Bos taurus Serine incorporator 1 (SERINC1)

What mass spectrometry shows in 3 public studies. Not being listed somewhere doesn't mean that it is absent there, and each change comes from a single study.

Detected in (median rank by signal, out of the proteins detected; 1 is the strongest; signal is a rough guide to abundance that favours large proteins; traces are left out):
myoblasts  rank 1500 of 4800 (1 study)
8-12 cell embryo  rank 880 of 1600 (1 study)
embryo  rank 1000 of 1700 (1 study)
4-6 cell embryo  rank 1100 of 1600 (1 study)

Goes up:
primary bovine myoblast lines derived from skeletal muscle and expanded in culture | conventional differentiation medium vs undifferentiated myoblasts in myoblast medium | 1.5-fold (n=2)